TOP1, DNA topoisomerase I in Bos taurus

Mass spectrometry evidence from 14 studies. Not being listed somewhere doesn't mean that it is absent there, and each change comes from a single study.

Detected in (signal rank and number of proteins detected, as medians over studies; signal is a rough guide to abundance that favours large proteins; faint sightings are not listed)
  rumen epithelium: no. 520 of 3000 (1 study)
  MDBK cells (Bos taurus with Caprine alphaherpesvirus 1): no. 550 of 3100 (1 study)
  blastocyst: no. 460 of 2200 (2 studies, 320 to 600)
  MDBK cells: no. 620 of 3100 (1 study)
  myoblasts: no. 920 of 4800 (1 study)
  arcuate nucleus: no. 970 of 4300 (1 study)
  milk somatic cells: no. 680 of 1500 (1 study)
  cumulus cells: no. 870 of 2100 (1 study)
  granulosa cells: no. 1400 of 4100 (1 study)
  anterior pituitary: no. 1500 of 3800 (1 study)
  submandibular gland: no. 1600 of 3100 (1 study)
  testis: no. 2000 of 4400 (1 study)

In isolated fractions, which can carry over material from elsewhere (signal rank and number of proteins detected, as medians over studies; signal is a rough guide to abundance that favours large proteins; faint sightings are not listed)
  uterine fluid, extracellular vesicles: no. 310 of 1200 (1 study)

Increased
  blastocyst vs 8-12 cell stage — pools of 4 in vivo-developed embryos from Holstein donor cows — quantified only in blastocyst (n=4)

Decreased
  conventional differentiation medium vs undifferentiated myoblasts in myoblast medium — primary bovine myoblast lines derived from skeletal muscle and expanded in culture — 1.7× (n=2)